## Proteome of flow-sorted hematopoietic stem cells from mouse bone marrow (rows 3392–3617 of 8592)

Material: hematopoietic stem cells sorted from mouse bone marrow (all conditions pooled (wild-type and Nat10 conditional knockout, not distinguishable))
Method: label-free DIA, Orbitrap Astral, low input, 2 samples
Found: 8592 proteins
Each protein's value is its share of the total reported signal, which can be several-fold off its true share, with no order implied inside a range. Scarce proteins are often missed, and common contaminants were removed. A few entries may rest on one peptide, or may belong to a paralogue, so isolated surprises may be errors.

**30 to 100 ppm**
gene,name
Abhd10,"Palmitoyl-protein thioesterase ABHD10, mitochondrial"
Acaca,Acetyl-CoA carboxylase 1
Adam17,Disintegrin and metalloproteinase domain-containing protein 17
Ak4,"Adenylate kinase 4, mitochondrial"
Alg9,"Alpha-1,2-mannosyltransferase ALG9"
Amdhd2,N-acetylglucosamine-6-phosphate deacetylase
Anapc2,Anaphase-promoting complex subunit 2
Arfgap1,ADP-ribosylation factor GTPase-activating protein 1
Arhgef12,Rho guanine nucleotide exchange factor 12
Arl2bp,ADP-ribosylation factor-like protein 2-binding protein
Arpp19,cAMP-regulated phosphoprotein 19
Ascc3,Activating signal cointegrator 1 complex subunit 3
B3glct,"Beta-1,3-glucosyltransferase"
B4galnt1,"Beta-1,4 N-acetylgalactosaminyltransferase 1"
Brox,BRO1 domain-containing protein BROX
Cand2,Cullin-associated NEDD8-dissociated protein 2
Card19,Caspase recruitment domain-containing protein 19
Ccdc124,Coiled-coil domain-containing protein 124
Ccdc9,Coiled-coil domain-containing protein 9
Ccdc93,Coiled-coil domain-containing protein 93
Ccser2,Serine-rich coiled-coil domain-containing protein 2
Cdc42ep2,Cdc42 effector protein 2
Cenpc,Centromere protein C
Cep170,Centrosomal protein of 170 kDa
Cers2,Ceramide synthase 2
Chd8,Chromodomain-helicase-DNA-binding protein 8
Chst14,Carbohydrate sulfotransferase 14
Cnpy4,Protein canopy homolog 4
Cog7,Conserved oligomeric Golgi complex subunit 7
Cog8,Conserved oligomeric Golgi complex subunit 8
Ctc1,CST complex subunit CTC1
Czib,CXXC motif containing zinc binding protein
Dag1,Dystroglycan 1
Daglb,Diacylglycerol lipase-beta
Dars2,"Aspartate--tRNA ligase, mitochondrial"
Dbn1,Drebrin
Dcaf13,DDB1- and CUL4-associated factor 13
Dcaf7,DDB1- and CUL4-associated factor 7
Ddt,D-dopachrome decarboxylase
Ddx31,ATP-dependent DNA helicase DDX31
Dhx36,ATP-dependent DNA/RNA helicase DHX36
Dis3l2,DIS3-like exonuclease 2
Dtd1,D-aminoacyl-tRNA deacylase 1
ENSEMBL:ENSBTAP00000031360,taurus) 55 kDa protein
Epha3,Ephrin type-A receptor 3
Ephb4,Ephrin type-B receptor 4
Exoc1,Exocyst complex component 1
Exosc1,Exosome complex component CSL4
Fam20b,Glycosaminoglycan xylosylkinase
Fam76a,Protein FAM76A
Fbn1,Fibrillin-1
Fmnl2,Formin-like protein 2
Gatd1,Glutamine amidotransferase-like class 1 domain-containing protein 1
Gca,Grancalcin
Gcdh,"Glutaryl-CoA dehydrogenase, mitochondrial"
Ghitm,Growth hormone-inducible transmembrane protein
Gja1,Gap junction alpha-1 protein
Glt8d1,Glycosyltransferase 8 domain-containing protein 1
Gmeb2,Glucocorticoid modulatory element-binding protein 2
Golm1,Golgi membrane protein 1
Gp1bb,Platelet glycoprotein Ib beta chain
Gtf2e1,General transcription factor IIE subunit 1
Gtf2e2,General transcription factor IIE subunit 2
Gtf2f1,General transcription factor IIF subunit 1
Gtf2h2,General transcription factor IIH subunit 2
Hccs,Holocytochrome c-type synthase
Hddc2,5'-deoxynucleotidase HDDC2
Hemk2,Methyltransferase HEMK2
Hspa1l,Heat shock 70 kDa protein 1-like
Iba57,"Iron-sulfur cluster assembly factor IBA57, mitochondrial"
Ikbkb,Inhibitor of nuclear factor kappa-B kinase subunit beta
Ino80,Chromatin-remodeling ATPase INO80
Irag2,"Inositol 1,4,5-triphosphate receptor associated 2"
Irf2,Interferon regulatory factor 2
Irf2bp1,Interferon regulatory factor 2-binding protein 1
Isg20l2,Interferon-stimulated 20 kDa exonuclease-like 2
Itm2c,Integral membrane protein 2C
Itsn2,Intersectin-2
Kat7,Histone acetyltransferase KAT7
Kdm5a,Lysine-specific demethylase 5A
Khdc4,KH homology domain-containing protein 4
Kif11,Kinesin-like protein KIF11
Ldah,Lipid droplet-associated hydrolase
Lrba,Lipopolysaccharide-responsive and beige-like anchor protein
Lrch3,DISP complex protein LRCH3
Lrch4,Leucine-rich repeat and calponin homology domain-containing protein 4
Lrrfip2,Leucine-rich repeat flightless-interacting protein 2
Mark2,Serine/threonine-protein kinase MARK2
Mcmbp,Mini-chromosome maintenance complex-binding protein
Mcrip1,Mapk-regulated corepressor-interacting protein 1
Mettl1,tRNA (guanine-N(7)-)-methyltransferase
Mical1,[F-actin]-monooxygenase MICAL1
Mlh1,DNA mismatch repair protein Mlh1
Mon2,Protein MON2 homolog
Mpig6b,Megakaryocyte and platelet inhibitory receptor G6b
Mrpl14,Large ribosomal subunit protein uL14m
Mrpl15,Large ribosomal subunit protein uL15m
Mrpl3,Large ribosomal subunit protein uL3m
Mrpl38,Large ribosomal subunit protein mL38
Mrpl43,Large ribosomal subunit protein mL43
Mrpl53,Large ribosomal subunit protein mL53
Mtatp6,ATP synthase F(0) complex subunit a
Mtmr2,"Phosphatidylinositol-3,5-bisphosphate 3-phosphatase MTMR2"
Mtmr3,"Phosphatidylinositol-3,5-bisphosphate 3-phosphatase MTMR3"
Mtrf1,"Peptide chain release factor 1, mitochondrial"
Mttp,Microsomal triglyceride transfer protein large subunit
Mtx1,Metaxin-1
Mzt2,Mitotic-spindle organizing protein 2
Naaa,N-acylethanolamine-hydrolyzing acid amidase
Nbeal2,Neurobeachin-like protein 2
Ncor2,Nuclear receptor corepressor 2
Ndufaf1,"Complex I intermediate-associated protein 30, mitochondrial"
Nfkb1,Nuclear factor NF-kappa-B p105 subunit
Ngdn,Neuroguidin
Ngly1,Peptide-N(4)-(N-acetyl-beta-glucosaminyl)asparagine amidase
Nhp2,H/ACA ribonucleoprotein complex subunit 2
Nle1,Notchless protein homolog 1
Nme1,Nucleoside diphosphate kinase A
Nol12,Nucleolar protein 12
Nr2c2,Nuclear receptor subfamily 2 group C member 2
Nsd3,Histone-lysine N-methyltransferase NSD3
Orc3,Origin recognition complex subunit 3
Pcm1,Pericentriolar material 1 protein
Pde6d,"Retinal rod rhodopsin-sensitive cGMP 3',5'-cyclic phosphodiesterase subunit delta"
Pfdn6,Prefoldin subunit 6
Pgap1,GPI inositol-deacylase
Pgs1,"CDP-diacylglycerol--glycerol-3-phosphate 3-phosphatidyltransferase, mitochondrial"
Phf10,PHD finger protein 10
Phf23,PHD finger protein 23
Plpbp,Pyridoxal phosphate homeostasis protein
Pnisr,Arginine/serine-rich protein PNISR
Polr3f,DNA-directed RNA polymerase III subunit RPC6
Ppil3,Peptidyl-prolyl cis-trans isomerase-like 3
Ppp1r10,Serine/threonine-protein phosphatase 1 regulatory subunit 10
Ppp1r12c,Protein phosphatase 1 regulatory subunit 12C
Prkar2a,cAMP-dependent protein kinase type II-alpha regulatory subunit
Prmt3,Protein arginine N-methyltransferase 3
Prxl2b,Prostamide/prostaglandin F synthase
Psma3,Proteasome subunit alpha type-3
Pten,"Phosphatidylinositol 3,4,5-trisphosphate 3-phosphatase and dual-specificity protein phosphatase PTEN"
Ptpre,Receptor-type tyrosine-protein phosphatase epsilon
Pusl1,tRNA pseudouridine synthase-like 1
Rad23a,UV excision repair protein RAD23 homolog A
Rasal3,RAS protein activator like-3
Rb1,Retinoblastoma-associated protein
Rbbp9,Serine hydrolase RBBP9
Rbm12b2,RNA-binding protein 12B-B
Rbmx2,"RNA-binding motif protein, X-linked 2"
Rbpms2,RNA-binding protein with multiple splicing 2
Reps1,RalBP1-associated Eps domain-containing protein 1
Rexo2,"Oligoribonuclease, mitochondrial"
Ric8a,Chaperone Ric-8A
Riox2,Ribosomal oxygenase 2
Rnaset2a/Rnaset2b,Ribonuclease T2-A
Rock1,Rho-associated protein kinase 1
Rpp38,Ribonuclease P protein subunit p38
Rrp15,RRP15-like protein
Rrp8,Ribosomal RNA-processing protein 8
Rxrb,Retinoic acid receptor RXR-beta
Sash3,SAM and SH3 domain-containing protein 3
Scaf4,SR-related and CTD-associated factor 4
Scrib,Protein scribble homolog
Sdad1,Protein SDA1 homolog
Sdf4,45 kDa calcium-binding protein
Sec62,Translocation protein SEC62
Setd3,Actin-histidine N-methyltransferase
Setx,Probable helicase senataxin
Sf3b5,Splicing factor 3B subunit 5
Sgpp1,Sphingosine-1-phosphate phosphatase 1
Shfl,Shiftless antiviral inhibitor of ribosomal frameshifting protein homolog
Slc15a4,Solute carrier family 15 member 4
Slc25a51,Mitochondrial nicotinamide adenine dinucleotide transporter SLC25A51
Slc27a6,Long-chain fatty acid transport protein 6
Slfn9,Schlafen family member 9
Smad4,Mothers against decapentaplegic homolog 4
Smarcd3,SWI/SNF-related matrix-associated actin-dependent regulator of chromatin subfamily D member 3
Smim20,Small integral membrane protein 20
Snrnp27,U4/U6.U5 small nuclear ribonucleoprotein 27 kDa protein
Snx17,Sorting nexin-17
Specc1,Cytospin-B
Srp14,Signal recognition particle 14 kDa protein
Strn3,Striatin-3
Stub1,E3 ubiquitin-protein ligase CHIP
Stx5,Syntaxin-5
Sult2a8,Sulfotransferase 2A8
Synpo,Synaptopodin
Tasor,Protein TASOR
Tasor2,Protein TASOR 2
Tbc1d15,TBC1 domain family member 15
Tbc1d17,TBC1 domain family member 17
Tbce,Tubulin-specific chaperone E
Tdg,G/T mismatch-specific thymine DNA glycosylase
Tent4b,Terminal nucleotidyltransferase 4B
Tgfb1,Transforming growth factor beta-1 proprotein
Timeless,Protein timeless homolog
Tmem109,Voltage-gated monoatomic cation channel TMEM109
Tmem9b,Transmembrane protein 9B
Tomm20,Mitochondrial import receptor subunit TOM20 homolog
Tor1aip2,Torsin-1A-interacting protein 2
Tor3a,Torsin-3A
Trappc11,Trafficking protein particle complex subunit 11
Trappc13,Trafficking protein particle complex subunit 13
Trappc4,Trafficking protein particle complex subunit 4
Trim12a,Tripartite motif-containing protein 12A
Trmt61a,tRNA (adenine(58)-N(1))-methyltransferase catalytic subunit TRMT61A
Tsn,Translin
Tut1,Speckle targeted PIP5K1A-regulated poly(A) polymerase
Uap1,UDP-N-acetylhexosamine pyrophosphorylase
Ubash3b,Ubiquitin-associated and SH3 domain-containing protein B
Ube2l6,Ubiquitin/ISG15-conjugating enzyme E2 L6
Ube4a,Ubiquitin conjugation factor E4 A
Ufc1,Ubiquitin-fold modifier-conjugating enzyme 1
Urb1,Nucleolar pre-ribosomal-associated protein 1
Usp15,Ubiquitin carboxyl-terminal hydrolase 15
Usp47,Ubiquitin carboxyl-terminal hydrolase 47
Usp48,Ubiquitin carboxyl-terminal hydrolase 48
Utp14b,U3 small nucleolar RNA-associated protein 14 homolog B
Utp15,U3 small nucleolar RNA-associated protein 15 homolog
Uxs1,UDP-glucuronic acid decarboxylase 1
Vars2,"Valine--tRNA ligase, mitochondrial"
Wdr11,WD repeat-containing protein 11
Wipi2,WD repeat domain phosphoinositide-interacting protein 2
Xpnpep3,Xaa-Pro aminopeptidase 3
Zbtb8os,Protein archease
Zc3h15,Zinc finger CCCH domain-containing protein 15
Znf687,Zinc finger protein 687